TGGT1_202680 – putative peptidase M16, alpha subunit, Toxoplasma gondii

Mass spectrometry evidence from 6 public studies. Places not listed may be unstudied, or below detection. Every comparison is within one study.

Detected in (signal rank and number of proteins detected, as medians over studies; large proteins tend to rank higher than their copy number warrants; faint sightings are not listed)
• tachyzoites — #200 of 4400 (3 studies, 170 to 820)
• cultured cells — #260 of 2600 (1 study)

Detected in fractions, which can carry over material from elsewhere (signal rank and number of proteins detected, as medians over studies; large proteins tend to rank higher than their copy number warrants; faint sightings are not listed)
• tachyzoites, cytoskeleton — #260 of 980 (1 study)

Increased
• Toxoplasma gondii infection vs uninfected [cultured human cells]: quantified only in infected (n=6)